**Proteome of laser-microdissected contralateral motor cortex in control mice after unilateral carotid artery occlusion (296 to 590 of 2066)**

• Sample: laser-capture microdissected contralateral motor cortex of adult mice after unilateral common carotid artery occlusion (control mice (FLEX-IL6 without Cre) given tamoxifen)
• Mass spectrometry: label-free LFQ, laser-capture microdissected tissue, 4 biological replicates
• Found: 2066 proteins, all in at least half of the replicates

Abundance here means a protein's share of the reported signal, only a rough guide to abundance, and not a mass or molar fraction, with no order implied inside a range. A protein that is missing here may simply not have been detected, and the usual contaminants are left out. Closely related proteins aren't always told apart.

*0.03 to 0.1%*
gene	protein
Aak1	AP2-associated protein kinase 1
Actr1a	Alpha-centractin
Actr2	Actin-related protein 2
Add2	Beta-adducin
Alb	Albumin
Aldh2	Aldehyde dehydrogenase, mitochondrial
Anxa5	Annexin A5
Apoe	Apolipoprotein E
Arf1/Arf3/Arf2	ADP-ribosylation factor 1
Arpc1a	Actin-related protein 2/3 complex subunit 1A
Arpc2	Actin-related protein 2/3 complex subunit 2
Arpc3	Actin-related protein 2/3 complex subunit 3
Arpc4	Actin-related protein 2/3 complex subunit 4
Atp2b3	Calcium-transporting ATPase
Atp5f1d	ATP synthase F(1) complex subunit delta, mitochondrial
Atp6v0c	V-type proton ATPase 16 kDa proteolipid subunit c
Atp6v1d	V-type proton ATPase subunit D
Atp6v1f	V-type proton ATPase subunit F
Baiap2	BAR/IMD domain-containing adapter protein 2
Bcan	Brevican core protein
Cadm3	Cell adhesion molecule 3
Camk2g	Calcium/calmodulin-dependent protein kinase type II subunit gamma
Camkv	CaM kinase-like vesicle-associated protein
Canx	Calnexin
Cap2	Adenylyl cyclase-associated protein 2
Capzb	F-actin-capping protein subunit beta
Cbr1	Carbonyl reductase [NADPH] 1
Cct2	T-complex protein 1 subunit beta
Cct4	T-complex protein 1 subunit delta
Cct5	T-complex protein 1 subunit epsilon
Cct6a	T-complex protein 1 subunit zeta
Cct8	T-complex protein 1 subunit theta
Cdc42	Cell division control protein 42 homolog
Cisd1	CDGSH iron-sulfur domain-containing protein 1
Cox5b	Cytochrome c oxidase subunit 5B, mitochondrial
Cox7a2	Cytochrome c oxidase subunit 7A2, mitochondrial
Cox7c	Cytochrome c oxidase subunit 7C, mitochondrial
Ctbp1	C-terminal-binding protein 1
Ctnna2	Catenin alpha-2
Ctsd	Cathepsin D
Cttn	Src substrate cortactin
Cyfip2	Cytoplasmic FMR1-interacting protein 2
Dbi	Acyl-CoA-binding protein
Dbn1	Drebrin
Dclk1	Serine/threonine-protein kinase DCLK1
Dctn2	Dynactin subunit 2
Ddah1	N(G),N(G)-dimethylarginine dimethylaminohydrolase 1
Dmxl2	DmX-like protein 2
Dnajc6	Auxilin
Dpysl3	Dihydropyrimidinase-related protein 3
Dstn	Destrin
Eef1g	Elongation factor 1-gamma
Eif4a2	Eukaryotic initiation factor 4A-II
Eif4h	Eukaryotic translation initiation factor 4H
Epb41l1	Band 4.1-like protein 1
Etfa	Electron transfer flavoprotein subunit alpha, mitochondrial
Fth1	Ferritin heavy chain
Gatd3	Glutamine amidotransferase-like class 1 domain-containing protein 3, mitochondrial
Glo1	Lactoylglutathione lyase
Gnai1	Guanine nucleotide-binding protein G(i) subunit alpha-1
H2ac20/Hist2h2aa1	Histone H2A type 2-C
H3c2	Histone H3.2
Hint1	Adenosine 5'-monophosphoramidase HINT1
Hmgb1	High mobility group protein B1
Hnrnpa1	Heterogeneous nuclear ribonucleoprotein A1
Hnrnpc	Heterogeneous nuclear ribonucleoproteins C1/C2
Hnrnpd	Heterogeneous nuclear ribonucleoprotein D0
Hnrnph2	Heterogeneous nuclear ribonucleoprotein H2
Hnrnpl	Heterogeneous nuclear ribonucleoprotein L
Hpca	Neuron-specific calcium-binding protein hippocalcin
Hsp90b1	Endoplasmin
Hspa4l	Heat shock 70 kDa protein 4L
Hsph1	Heat shock protein 105 kDa
Idh3g	Isocitrate dehydrogenase [NAD] subunit gamma 1, mitochondrial
Igsf8	Immunoglobulin superfamily member 8
Lgi1	Leucine-rich glioma-inactivated protein 1
Lin7a	Protein lin-7 homolog A
Lmna	Prelamin-A/C
Lnpk	Endoplasmic reticulum junction formation protein lunapark
Lsamp	Limbic system-associated membrane protein
Map1lc3a	Microtubule-associated protein 1 light chain 3 alpha
Map2k1	Dual specificity mitogen-activated protein kinase kinase 1
Mapk1	Mitogen-activated protein kinase 1
Mapre3	Microtubule-associated protein RP/EB family member 3
Matr3	Matrin-3
Mif	Macrophage migration inhibitory factor
Mpp2	MAGUK p55 subfamily member 2
Napa	Alpha-soluble NSF attachment protein
Ncan	Neurocan core protein
Ncdn	Neurochondrin
Ncl	Nucleolin
Ndufa13	NADH dehydrogenase [ubiquinone] 1 alpha subcomplex subunit 13
Ndufa2	NADH dehydrogenase [ubiquinone] 1 alpha subcomplex subunit 2
Ndufa6	NADH dehydrogenase [ubiquinone] 1 alpha subcomplex subunit 6
Ndufa7	NADH dehydrogenase [ubiquinone] 1 alpha subcomplex subunit 7
Ndufa9	NADH dehydrogenase [ubiquinone] 1 alpha subcomplex subunit 9, mitochondrial
Ndufb10	NADH dehydrogenase [ubiquinone] 1 beta subcomplex subunit 10
Ndufb4	NADH dehydrogenase [ubiquinone] 1 beta subcomplex subunit 4
Ndufs2	NADH dehydrogenase [ubiquinone] iron-sulfur protein 2, mitochondrial
Ndufs4	NADH dehydrogenase [ubiquinone] iron-sulfur protein 4, mitochondrial
Ndufs6	NADH dehydrogenase [ubiquinone] iron-sulfur protein 6, mitochondrial
Nipsnap1	Protein NipSnap homolog 1
Npepps	Puromycin-sensitive aminopeptidase
Nrcam	Neuronal cell adhesion molecule
Ogdhl	2-oxoglutarate dehydrogenase-like, mitochondrial
Opa1	Dynamin-like GTPase OPA1, mitochondrial
Opcml	Opioid binding protein/cell adhesion molecule-like
Otub1	Ubiquitin thioesterase OTUB1
Oxr1	Oxidation resistance protein 1
Pabpc1	Polyadenylate-binding protein 1
Pafah1b1	Platelet-activating factor acetylhydrolase IB subunit beta
Pak1	Serine/threonine-protein kinase PAK 1
Palm	Paralemmin-1
Pc	Pyruvate carboxylase, mitochondrial
Pclo	Protein piccolo
Pcmt1	Protein-L-isoaspartate(D-aspartate) O-methyltransferase
Pcp4	Calmodulin regulator protein PCP4
Phb1	Prohibitin 1
Phb2	Prohibitin-2
Phf24	PHD finger protein 24
Phyhipl	Phytanoyl-CoA hydroxylase-interacting protein-like
Ppp1ca	Serine/threonine-protein phosphatase PP1-alpha catalytic subunit
Prdx3	Thioredoxin-dependent peroxide reductase, mitochondrial
Prkar2b	cAMP-dependent protein kinase type II-beta regulatory subunit
Prkcb	Protein kinase C beta type
Prkcg	Protein kinase C gamma type
Prrt2	Proline-rich transmembrane protein 2
Psmd9	26S proteasome non-ATPase regulatory subunit 9
Qdpr	Dihydropteridine reductase
Rab11b/Rab11a	Ras-related protein Rab-11B
Rab14	Ras-related protein Rab-14
Rab1a	small monomeric GTPase
Rab6b	Ras-related protein Rab-6B
Rab7a	Ras-related protein Rab-7a
Rap1b	Ras-related protein Rap-1b
Rap1gds1	Rap1 GTPase-GDP dissociation stimulator 1
Rhoa	Transforming protein RhoA
Rph3a	Rabphilin-3A
Rpl13	Large ribosomal subunit protein eL13
Rpl18	Large ribosomal subunit protein eL18
Rpl3	Large ribosomal subunit protein uL3
Rpl5	Large ribosomal subunit protein uL18
Rpl6	Large ribosomal subunit protein eL6
Rpl7a	Large ribosomal subunit protein eL8
Rpl8	Large ribosomal subunit protein uL2
Rplp2	Large ribosomal subunit protein P2
Rps18	Small ribosomal subunit protein uS13
Rps2	Small ribosomal subunit protein uS5
Rps25	Small ribosomal subunit protein eS25
Rps3	Small ribosomal subunit protein uS3
Rps3a	Small ribosomal subunit protein eS1
Rps4x	Small ribosomal subunit protein eS4
Rps7	Small ribosomal subunit protein eS7
Rps8	Small ribosomal subunit protein eS8
Rpsa	Small ribosomal subunit protein uS2
Rtn1	Reticulon-1
Rtn3	Reticulon-3
Scrn1	Secernin-1
Sdhb	Succinate dehydrogenase [ubiquinone] iron-sulfur subunit, mitochondrial
Septin6	Septin-6
Septin8	Septin-8
Sfpq	Splicing factor, proline- and glutamine-rich
Sh3bgrl3	SH3 domain-binding glutamic acid-rich-like protein 3
Sh3glb2	Endophilin-B2
Sirt2	NAD-dependent protein deacetylase
Slc1a3	Excitatory amino acid transporter 1
Sv2a	Synaptic vesicle glycoprotein 2A
Syngap1	Ras/Rap GTPase-activating protein SynGAP
Synpo	Synaptopodin
Tcp1	T-complex protein 1 subunit alpha
Tmod2	Tropomodulin-2
Tomm70	Mitochondrial import receptor subunit TOM70
Tpm3	Tropomyosin 3, gamma
Txn	Thioredoxin
Ube2v1	Ubiquitin-conjugating enzyme E2 variant 1
Uqcrq	Cytochrome b-c1 complex subunit 8
Usp5	Ubiquitin carboxyl-terminal hydrolase 5

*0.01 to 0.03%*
gene	name
Acly	ATP-citrate synthase
Acot13	Acyl-coenzyme A thioesterase 13
Acsl6	Long-chain-fatty-acid--CoA ligase 6
Actr3	Actin-related protein 3
Adam22	Disintegrin and metalloproteinase domain-containing protein 22
Akr1a1	Aldo-keto reductase family 1 member A1
Akr1b1	Aldo-keto reductase family 1 member B1
Aldh1l1	Cytosolic 10-formyltetrahydrofolate dehydrogenase
Aldh6a1	Methylmalonate-semialdehyde/malonate-semialdehyde dehydrogenase [acylating], mitochondrial
Anp32a	Acidic leucine-rich nuclear phosphoprotein 32 family member A
Anxa6	Annexin A6
Ap1b1	AP-1 complex subunit beta-1
Arpc5l	Actin-related protein 2/3 complex subunit 5-like protein
Atp5f1e	ATP synthase F(1) complex subunit epsilon, mitochondrial
Atp5mf	ATP synthase F(0) complex subunit f, mitochondrial
Auh	Methylglutaconyl-CoA hydratase, mitochondrial
Bcas1	Breast carcinoma-amplified sequence 1 homolog
Bdh1	D-beta-hydroxybutyrate dehydrogenase, mitochondrial
C1qbp	Complement component 1 Q subcomponent-binding protein, mitochondrial
Calb1	Calbindin
Cct3	T-complex protein 1 subunit gamma
Cd47	Leukocyte surface antigen CD47
Cfl2	Cofilin-2
Cotl1	Coactosin-like protein
Crip2	Cysteine-rich protein 2
Cse1l	Exportin-2
Csrp1	Cysteine and glycine-rich protein 1
Ctsb	Cathepsin B
Dctn1	Dynactin subunit 1
Ddx5	Probable ATP-dependent RNA helicase DDX5
Dlg2	Disks large homolog 2
Dnajc5	DnaJ homolog subfamily C member 5
Dnm2	Dynamin-2
Dnm3	Dynamin-3
Dpp10	Inactive dipeptidyl peptidase 10
Dpysl4	Dihydropyrimidinase-related protein 4
Echs1	Enoyl-CoA hydratase, mitochondrial
Eef1b	Elongation factor 1-beta
Eif5a/Eif5a2	Eukaryotic translation initiation factor 5A-1
Epb41l2	Band 4.1-like protein 2
Fabp5	Fatty acid-binding protein 5
Fasn	Fatty acid synthase
Gnaq	Guanine nucleotide-binding protein G(q) subunit alpha
Gng12	Guanine nucleotide-binding protein G(I)/G(S)/G(O) subunit gamma-12
Gpd1	Glycerol-3-phosphate dehydrogenase [NAD(+)], cytoplasmic
Gria2	Glutamate receptor 2
Gstm5	Glutathione S-transferase Mu 5
H2az1/H2az2	Histone H2A.Z
H2bu2/H2bc26	H2B.U histone 2
Hadha	Trifunctional enzyme subunit alpha, mitochondrial
Hnrnpa0	Heterogeneous nuclear ribonucleoprotein A0
Hpcal4	Hippocalcin-like protein 4
Hprt1	Hypoxanthine-guanine phosphoribosyltransferase
Hras	GTPase HRas
Icam5	Intercellular adhesion molecule 5
Impa1	Inositol monophosphatase 1
Kcnab2	Voltage-gated potassium channel subunit beta-2
Kpnb1	Importin subunit beta-1
Macroh2a1	Core histone macro-H2A.1
Mapre2	Microtubule-associated protein RP/EB family member 2
Mog	Myelin-oligodendrocyte glycoprotein
Mtatp8	ATP synthase F(0) complex subunit 8
Mtco2	Cytochrome c oxidase subunit 2
Mtpn	Myotrophin
Myl6	Myosin light polypeptide 6
Ncam2	Neural cell adhesion molecule 2
Nckap1	Nck-associated protein 1
Ndufa12	NADH dehydrogenase [ubiquinone] 1 alpha subcomplex subunit 12
Ndufa5	NADH dehydrogenase [ubiquinone] 1 alpha subcomplex subunit 5
Ndufab1	Acyl carrier protein, mitochondrial
Ndufb7	NADH dehydrogenase [ubiquinone] 1 beta subcomplex subunit 7
Ndufc2	NADH dehydrogenase [ubiquinone] 1 subunit C2
Ndufs3	NADH dehydrogenase [ubiquinone] iron-sulfur protein 3, mitochondrial
Ndufs5	NADH dehydrogenase [ubiquinone] iron-sulfur protein 5
Ndufv2	NADH dehydrogenase [ubiquinone] flavoprotein 2, mitochondrial
Negr1	Neuronal growth regulator 1
Nherf1	Na(+)/H(+) exchange regulatory cofactor NHE-RF1
Nme1	Nucleoside diphosphate kinase A
Npm1	Nucleophosmin
Omg	Oligodendrocyte-myelin glycoprotein
Pea15	Astrocytic phosphoprotein PEA-15
Pgm2l1	Glucose 1,6-bisphosphate synthase
Phgdh	D-3-phosphoglycerate dehydrogenase
Phyhip	Phytanoyl-CoA hydroxylase-interacting protein
Pitpna	Phosphatidylinositol transfer protein alpha isoform
Ppa1	Inorganic pyrophosphatase
Ppp2ca	Serine/threonine-protein phosphatase 2A catalytic subunit alpha isoform
Ppp2r2a	Serine/threonine-protein phosphatase 2A 55 kDa regulatory subunit B alpha isoform
Prkacb	cAMP-dependent protein kinase catalytic subunit beta
Psat1	Phosphoserine aminotransferase
Psma2	Proteasome subunit alpha type-2
Psma5	Proteasome subunit alpha type-5
Ptms	Parathymosin
Rab2a/Rab2b	Ras-related protein Rab-2A
Rab5c	Ras-related protein Rab-5C
Rack1	Small ribosomal subunit protein RACK1
Rala	Ras-related protein Ral-A
Rhob	Rho-related GTP-binding protein RhoB
Rpl17	Large ribosomal subunit protein uL22
Rpl19	Large ribosomal subunit protein eL19
Rpl26	Large ribosomal subunit protein uL24
Rpl32	Large ribosomal subunit protein eL32
Rps11	Small ribosomal subunit protein uS17
Rps12	Small ribosomal subunit protein eS12
Rps13	Small ribosomal subunit protein uS15
Rps17	Small ribosomal subunit protein eS17
Rps19	Small ribosomal subunit protein eS19
Rps6	Small ribosomal subunit protein eS6
Rps9	Small ribosomal subunit protein uS4
Rtn4	Reticulon-4
Septin9	Septin-9
Set	Protein SET
Skp1	S-phase kinase-associated protein 1
Slc8a2	Sodium/calcium exchanger 2
Syp	Synaptophysin
Taldo1	Transaldolase
Ube2n	Ubiquitin-conjugating enzyme E2 N
Vapa	Vesicle-associated membrane protein-associated protein A